## Proteome of Leuconostoc gelidum subsp. gasicomitatum grown in meat simulation medium under air (rows 1–184 of 1108)

Leuconostoc gelidum subsp. gasicomitatum is a lactic acid bacterium associated with gas formation and spoilage of packaged meat. A beef-derived strain was grown at 25 °C in a meat-mimicking medium containing meat extract, glycerol, Tween 80 and heme. The medium was aerated continuously with air, and cells were harvested in exponential growth.

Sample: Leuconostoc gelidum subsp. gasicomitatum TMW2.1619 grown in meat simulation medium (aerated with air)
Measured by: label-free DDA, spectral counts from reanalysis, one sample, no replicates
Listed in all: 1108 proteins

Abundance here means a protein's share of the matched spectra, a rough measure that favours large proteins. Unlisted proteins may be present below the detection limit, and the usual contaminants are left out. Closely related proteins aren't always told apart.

tuf Elongation factor Tu [A0A9Q3XTX4] — 1.5%
KII88_08430 Phosphoketolase family protein [A0AB35G1H8] — 1.5%
gap Glyceraldehyde-3-phosphate dehydrogenase [A0A9Q3XSZ6] — 1.3%
adhE Aldehyde-alcohol dehydrogenase [A0A9Q3SXY5] — 1.3%
eno Enolase [A0AB35G0D6] — 0.98%
gnd 6-phosphogluconate dehydrogenase, decarboxylating [A0A9Q3XT22] — 0.85%
fusA Elongation factor G [A0AB35FZQ1] — 0.8%
groL Chaperonin GroEL [A0A9Q3SX51] — 0.75%
KIJ07_01180 dextransucrase [A0ABS7V231] — 0.65%
pgk Phosphoglycerate kinase [A0A9Q3SV66] — 0.65%
dnaK Chaperone protein DnaK [A0AB35FWL2] — 0.61%
KIJ12_00385 ATP-dependent Clp protease ATP-binding subunit [A0A9Q3XTF5] — 0.6%
pyk Pyruvate kinase [A0A9Q3SY73] — 0.57%
rpoC DNA-directed RNA polymerase subunit beta' [A0AB35G0Q7] — 0.54%
C122C_0985 D-2-hydroxyacid dehydrogenase [A0A9Q3SW06] — 0.53%
rpsA 30S ribosomal protein S1 [A0A9Q3SY01] — 0.52%
C122C_0207 Cold shock protein CspA [A0A9Q3XSB7] — 0.5%
rpoB DNA-directed RNA polymerase subunit beta [A0A9Q3SW08] — 0.45%
rplL Large ribosomal subunit protein bL12 [A0A9Q3SVM8] — 0.42%
zwf Glucose-6-phosphate 1-dehydrogenase [A0AB35FZT4] — 0.41%
tsf Elongation factor Ts [A0A9Q3T072] — 0.39%
KII88_09040 PTS system mannose-specific EIIAB component [A0AB35G189] — 0.38%
atpD ATP synthase subunit beta [A0A9Q3SXF9] — 0.38%
tig Trigger factor [A0AB35FYB7] — 0.34%
rpsB Small ribosomal subunit protein uS2 [A0A9Q3SYW6] — 0.34%
C122C_0454 Phosphoglucomutase [A0ABP2B375] — 0.33%
atpA ATP synthase subunit alpha [A0A9Q3SWR0] — 0.32%
KII88_08930 Phosphocarrier protein HPr [A0AB35G1X1] — 0.32%
C122C_1639 Oligopeptide ABC transporter, periplasmic oligopeptide-binding protein OppA (TC 3.A.1.5.1) [A0A9Q3SX55] — 0.32%
KII88_02710 Universal stress protein [A0AB35FY81] — 0.31%
typA Large ribosomal subunit assembly factor BipA [A0AB35FWT7] — 0.31%
rpsE Small ribosomal subunit protein uS5 [A0A9Q3SWX0] — 0.31%
C122C_1532 Universal stress protein [A0A9Q3STZ4] — 0.3%
KIJ12_03465 Aminopeptidase [A0A9Q3SUZ0] — 0.3%
C122C_1995 Alkyl hydroperoxide reductase C [A0A9Q3SWQ0] — 0.29%
metG Methionine--tRNA ligase [A0AB35FXN5] — 0.29%
gyrA DNA gyrase subunit A [A0ABP2B7P3] — 0.29%
valS Valine--tRNA ligase [A0AB35FX62] — 0.28%
gltX Glutamate--tRNA ligase [A0ABM9V7U8] — 0.28%
rnj Ribonuclease J [A0A9Q3SU87] — 0.28%
rplE Large ribosomal subunit protein uL5 [A0A9Q3SXN8] — 0.28%
secA Protein translocase subunit SecA [A0A9Q3SWW6] — 0.28%
gyrB DNA gyrase subunit B [A0ABM9V4C7] — 0.28%
metK S-adenosylmethionine synthase [A0AB35G1F3] — 0.27%
thrS Threonine--tRNA ligase [A0A9Q3T008] — 0.27%
infB Translation initiation factor IF-2 [A0AB35FX10] — 0.26%
KIJ12_06100 ABC transporter substrate-binding protein [A0A9Q3XVL5] — 0.26%
C122C_0264 ATP-dependent Clp protease ATP-binding subunit [A0A9Q3SW81] — 0.26%
argS Arginine--tRNA ligase [A0A9Q3T0F8] — 0.25%
smc Chromosome partition protein Smc [A0ABP2B5N3] — 0.25%
ptsP Phosphoenolpyruvate-protein phosphotransferase [A0A9Q3SWL9] — 0.24%
rpmE2 Large ribosomal subunit protein bL31B [A0A9Q3XT55] — 0.24%
rpoD RNA polymerase sigma factor SigA [A0A9Q3SYI3] — 0.24%
cshA DEAD-box ATP-dependent RNA helicase CshA [A0AB35FXF3] — 0.24%
pgi Glucose-6-phosphate isomerase [A0A9Q3XVR7] — 0.24%
C122C_0268 PhnD/SsuA/transferrin family substrate-binding protein [A0A9Q3SWY1] — 0.24%
C122C_0456 Sucrose phosphorylase [A0ABM9V2F9] — 0.24%
pyrG CTP synthase [A0A9Q3SX49] — 0.24%
rplD Large ribosomal subunit protein uL4 [A0A9Q3SWW0] — 0.23%
ftsH ATP-dependent zinc metalloprotease FtsH [A0A9Q3SWY9] — 0.23%
glmM Phosphoglucosamine mutase [A0A9Q3T0D0] — 0.23%
rplJ Large ribosomal subunit protein uL10 [A0A9Q3SWT2] — 0.23%
C122C_1809 Glutamine--fructose-6-phosphate aminotransferase [isomerizing] [A0ABM9UYD8] — 0.23%
dld Quinone-dependent D-lactate dehydrogenase [A0A9Q3SYC7] — 0.22%
ileS Isoleucine--tRNA ligase [A0A9Q3SZE9] — 0.22%
C122C_1593 Alcohol dehydrogenase [A0ABM9V7H5] — 0.22%
nrdE Ribonucleoside-diphosphate reductase [A0A9Q3XV17] — 0.22%
gatA Glutamyl-tRNA(Gln) amidotransferase subunit A [A0A9Q3XSF1] — 0.22%
rplC Large ribosomal subunit protein uL3 [A0A9Q3SXV7] — 0.21%
KIJ12_07695 DNA polymerase III subunit alpha [A0A9Q3SWG0] — 0.21%
alaS Alanine--tRNA ligase [A0AB35G0M1] — 0.21%
C122C_0470 Phosphate-binding protein [A0A9Q3SWW7] — 0.21%
glnA Glutamine synthetase [A0A9Q3XSG2] — 0.21%
polA DNA polymerase I [A0ABS7V2M0] — 0.21%
asnS Asparagine--tRNA ligase [A0ABM9V1J3] — 0.21%
groES Co-chaperonin GroES [A0AB35G1H9] — 0.21%
polC DNA polymerase III PolC-type [A0ABM9UYM2] — 0.21%
proS Proline--tRNA ligase [A0A9Q3SZW2] — 0.21%
uvrA UvrABC system protein A [A0AB35FXW6] — 0.21%
C122C_1713 Aldo/keto reductase [A0A9Q3SY42] — 0.21%
rpsM Small ribosomal subunit protein uS13 [A0A9Q3XSQ0] — 0.2%
C122C_0889 biotin carboxylase [A0A9Q3SXG6] — 0.2%
rpsC Small ribosomal subunit protein uS3 [A0A9Q3SXC4] — 0.2%
addA ATP-dependent helicase/nuclease subunit A [A0A9Q3SWN8] — 0.2%
rpsD Small ribosomal subunit protein uS4 [A0A9Q3SW47] — 0.2%
ftsZ Cell division protein FtsZ [A0A9Q3XW30] — 0.2%
C122C_0589 CsbD family protein [A0A9Q3SYP7] — 0.2%
rpoA DNA-directed RNA polymerase subunit alpha [A0A9Q3XTV5] — 0.2%
C122C_1347 CDP-glycerol:poly(Glycerophosphate) glycerophosphotransferase [A0ABM9V7V1] — 0.2%
ackA Acetate kinase [A0AB35FXS6] — 0.2%
rnr Ribonuclease R [A0AB35FX91] — 0.2%
aspS Aspartate--tRNA ligase [A0AB35G123] — 0.2%
carB Carbamoyl phosphate synthase large chain [A0ABS7V3S6] — 0.2%
prfC Peptide chain release factor 3 [A0A9Q3XU33] — 0.2%
C122C_1208 RNA-binding transcriptional accessory protein [A0A9Q3SXN7] — 0.19%
rny Ribonuclease Y [A0AB35FX95] — 0.19%
KII88_01770 ATP-binding cassette domain-containing protein [A0AB35FXN7] — 0.19%
KII88_04440 Penicillin-binding protein [A0AB35FZD1] — 0.19%
C122C_1779 2,3-butanediol dehydrogenase [A0A9Q3SY21] — 0.19%
gpmA 2,3-bisphosphoglycerate-dependent phosphoglycerate mutase [A0A9Q3SWX6] — 0.19%
cysS Cysteine--tRNA ligase [A0A9Q3SWX1] — 0.19%
C122C_1920 2,3-butanediol dehydrogenase, S-alcohol forming, (S)-acetoin-specific [A0A9Q3XTX1] — 0.18%
rexB ATP-dependent helicase/deoxyribonuclease subunit B [A0ABM9V229] — 0.18%
gatB Aspartyl/glutamyl-tRNA(Asn/Gln) amidotransferase subunit B [A0AB35G1J9] — 0.18%
upp Uracil phosphoribosyltransferase [A0A9Q3T019] — 0.18%
gntK Gluconokinase [A0A9Q3XST4] — 0.18%
parE DNA topoisomerase 4 subunit B [A0A9Q3XSV7] — 0.18%
rplK Large ribosomal subunit protein uL11 [A0A9Q3XTG7] — 0.18%
rpsG Small ribosomal subunit protein uS7 [A0A9Q3XSI5] — 0.18%
C122C_1220 ABC transporter ATP-binding protein uup [A0A9Q3SY30] — 0.18%
hisS Histidine--tRNA ligase [A0A9Q3XUP9] — 0.18%
galU UTP--glucose-1-phosphate uridylyltransferase [A0A9Q3XU18] — 0.18%
C122C_0485 ClpB protein [A0ABM9V2D3] — 0.18%
ffh Signal recognition particle protein [A0AB35FXU4] — 0.18%
rpsK Small ribosomal subunit protein uS11 [A0A9Q3XSY7] — 0.18%
C122C_0275 NADH-dependent flavin oxidoreductase [A0A9Q3SXV0] — 0.18%
glyS Glycine--tRNA ligase beta subunit [A0ABM9UZX7] — 0.18%
KIJ12_08425 D-3-phosphoglycerate dehydrogenase [A0A9Q3XTQ0] — 0.17%
C122C_1352 Acetolactate synthase, catabolic [A0ABP2BAJ9] — 0.17%
frr Ribosome-recycling factor [A0A9Q3XV04] — 0.17%
C122C_1407 N-acetylglucosamine-6-phosphate deacetylase [A0ABM9V7J8] — 0.17%
C122C_1858 Zn-dependent hydrolase, RNA-metabolising, CPSF 100 kDa analog [A0ABP2B2D8] — 0.17%
C122C_0952 Fructokinase [A0A9Q3SY96] — 0.17%
phoU Phosphate-specific transport system accessory protein PhoU [A0A9Q3SYP5] — 0.17%
pta Phosphate acetyltransferase [A0A9Q3XW24] — 0.17%
KIJ07_06280 AAA family ATPase [A0ABS7V4Y8] — 0.17%
C122C_1633 Endopeptidase [A0A9Q3SXC2] — 0.17%
rplT Large ribosomal subunit protein bL20 [A0A9Q3SYG5] — 0.17%
ppk Polyphosphate kinase [A0AB35G0G9] — 0.17%
grpE Protein GrpE [A0AB35FX29] — 0.16%
C122C_1358 RNA methyltransferase, TrmA family [A0ABM9V6X6] — 0.16%
C122C_1351 Ribonucleotide reductase of class III (Anaerobic), large subunit [A0ABM9V6T2] — 0.16%
rplB Large ribosomal subunit protein uL2 [A0A9Q3SXY1] — 0.16%
C122C_1239 UPF0154 protein C122C_1239 [A0A9Q3SZI4] — 0.16%
dnaX DNA-directed DNA polymerase [A0A9Q3SW55] — 0.16%
C122C_0523 NAD-dependent succinate-semialdehyde dehydrogenase [A0A9Q3SYT6] — 0.16%
C122C_1507 UDP-glucose 4-epimerase [A0ABP2B916] — 0.16%
C122C_1184 Class I SAM-dependent methyltransferase [A0A9Q3XVE5] — 0.15%
C122C_0542 Aminotransferase [A0ABP2B461] — 0.15%
C122C_1924 Acetylornithine deacetylase/Succinyl-diaminopimelate desuccinylase and related deacylases [A0ABM9V0J4] — 0.15%
ezrA Septation ring formation regulator EzrA [A0AB35G186] — 0.15%
C122C_0217 Dyp-type peroxidase [A0A9Q3SXE6] — 0.15%
gndA 6-phosphogluconate dehydrogenase, decarboxylating [A0A9Q3SYH7] — 0.15%
lysS Lysine--tRNA ligase [A0AB35G1K0] — 0.15%
nusG Transcription termination/antitermination protein NusG [A0A9Q3XSH6] — 0.15%
C122C_1679 diacetyl reductase [(S)-acetoin forming] [A0A9Q3SXF0] — 0.15%
C122C_1024 Lipoteichoic acid synthase LtaS Type IIb [A0ABM9V5C5] — 0.15%
uvrB UvrABC system protein B [A0A9Q3SW02] — 0.15%
C122C_1896 Cell division protein FtsI [A0ABM9UYS1] — 0.15%
parC DNA topoisomerase 4 subunit A [A0AB35FX52] — 0.15%
rplO Large ribosomal subunit protein uL15 [A0A9Q3SXZ0] — 0.15%
ftsA Cell division protein FtsA [A0A9Q3SZT0] — 0.15%
C122C_0225 NADH:ubiquinone reductase (non-electrogenic) [A0A9Q3SWG9] — 0.15%
ccpA Catabolite control protein A [A0A9Q3SUY3] — 0.15%
dnaA Chromosomal replication initiator protein DnaA [A0A9Q3SWS5] — 0.15%
C122C_1909 non-specific serine/threonine protein kinase [A0ABM9UYV3] — 0.15%
mutS2 Endonuclease MutS2 [A0AB35FXF8] — 0.15%
KII88_02295 Penicillin-binding protein 2 [A0AB35FXR7] — 0.15%
KIJ12_02495 AAA family ATPase [A0A9Q3SUN3] — 0.14%
C122C_1012 Peptidyl-prolyl cis-trans isomerase [A0A9Q3SYD8] — 0.14%
C122C_0395 Oleate hydratase [A0ABM9V284] — 0.14%
prsA Foldase protein PrsA [A0AB35FX26] — 0.14%
tyrS Tyrosine--tRNA ligase [A0AB35FZJ7] — 0.14%
C122C_0884 Malonyl CoA-acyl carrier protein transacylase [A0A9Q3SWZ6] — 0.14%
C122C_1421 DNA topoisomerase III [A0ABM9V6D6] — 0.14%
der GTPase Der [A0AB35G1F9] — 0.14%
mutS DNA mismatch repair protein MutS [A0AB35FYH3] — 0.14%
hprK HPr kinase/phosphorylase [A0A9Q3XW63] — 0.14%
C122C_1050 Similar to glutathione reductase [A0ABM9V4M6] — 0.14%
KIJ12_09065 Amino acid ABC transporter substrate-binding protein [A0A9Q3SYQ5] — 0.13%
rplA Large ribosomal subunit protein uL1 [A0A9Q3XUK3] — 0.13%
KIJ12_08035 Aldo/keto reductase [A0A9Q3XTG4] — 0.13%
ddl D-alanine--D-alanine ligase [A0A9Q3SWR8] — 0.13%
adk Adenylate kinase [A0A9Q3SUR8] — 0.13%
greA Transcription elongation factor GreA [A0A9Q3SW49] — 0.13%
C122C_1643 Glutamate transport ATP-binding protein [A0ABP2BC05] — 0.13%
clpX ATP-dependent Clp protease ATP-binding subunit ClpX [A0A9Q3SZG9] — 0.13%
atpF ATP synthase subunit b [A0A9Q3SXV8] — 0.13%
C122C_0303 Chaperone protein DnaJ [A0A9Q3SXK0] — 0.13%
rplP Large ribosomal subunit protein uL16 [A0A9Q3XSI9] — 0.13%
C122C_0996 DNA-binding response regulator, OmpR family (Rec-wHTH domains) [A0A9Q3SY94] — 0.13%
recA Protein RecA [A0ABP2B5T2] — 0.13%
KIJ07_03315 Aldo/keto reductase [A0ABS7V260] — 0.13%
pcrA ATP-dependent DNA helicase [A0A9Q3XTY1] — 0.13%

Enzymes of the phosphoketolase route of heterofermentation rank near the top, including phosphoketolase, 6-phosphogluconate dehydrogenase and glucose-6-phosphate dehydrogenase. Dextransucrase, the enzyme Leuconostoc uses to build extracellular glucan from sucrose, is also abundant. The peroxide-detoxifying alkyl hydroperoxide reductase C is detected in these air-grown cells.